## Transcription factor TCP14 (TCP14), Arabidopsis thaliana

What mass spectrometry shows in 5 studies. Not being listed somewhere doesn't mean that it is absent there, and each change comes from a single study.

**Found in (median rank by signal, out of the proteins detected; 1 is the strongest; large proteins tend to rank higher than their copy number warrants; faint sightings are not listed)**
whole plant	rank 2800 of 10000 (1 study)

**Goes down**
leaves of 28-day-old Arabidopsis thaliana plants; pNHP2 line vs wild type: quantified only in Wild type (n=3)
8-day-old dark-grown seedlings of Arabidopsis thaliana; lon1-1 mutant vs wild type Col-0: 2.6x (n=3)

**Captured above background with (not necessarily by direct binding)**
streptavidin pull-downs from 10-day-old Arabidopsis thaliana seedlings; ACINUS-TurboID vs TurboID-YFP control: quantified only in ACINUS-TurboID (n=3)
streptavidin pull-downs from 10-day-old Arabidopsis thaliana seedlings; ACINUSΔRSB-TurboID vs TurboID-YFP control: quantified only in ACINUS ΔRSB-TurboID (n=3)
GFP-trap pull-downs from nuclei of Arabidopsis thaliana shoot tissue; CHR4 pull-down vs YFP alone: quantified only in CHR4 bait (n=3)